## CTHT_0033700 (Methylenetetrahydrofolate reductase-like protein), Chaetomium thermophilum [G0S5U9]

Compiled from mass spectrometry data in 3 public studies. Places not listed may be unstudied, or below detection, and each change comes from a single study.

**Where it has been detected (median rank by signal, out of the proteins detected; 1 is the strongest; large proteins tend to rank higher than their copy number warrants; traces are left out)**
- cultured cells — no. 1700 of 5000 (1 study)
- mycelium — no. 1500 of 3700 (1 study)

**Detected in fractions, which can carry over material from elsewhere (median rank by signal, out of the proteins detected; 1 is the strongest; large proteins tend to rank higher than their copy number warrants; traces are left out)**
- cultured cells, high-molecular-weight SEC fractions — no. 750 of 3000 (1 study)